== ANKRD13A, Ankyrin repeat domain 13A in Gallus gallus ==

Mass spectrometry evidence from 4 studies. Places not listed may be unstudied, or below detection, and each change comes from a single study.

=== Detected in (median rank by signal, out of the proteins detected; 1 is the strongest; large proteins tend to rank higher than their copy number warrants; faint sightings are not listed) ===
• bursa of Fabricius (Gallus gallus with Reticuloendotheliosis virus) | no. 2000 of 5600 (1 study)
• embryonic fibroblasts | no. 1500 of 2300 (1 study)
• liver | no. 2700 of 5300 (1 study)
• chondrogenic micromass culture | no. 3000 of 5900 (1 study)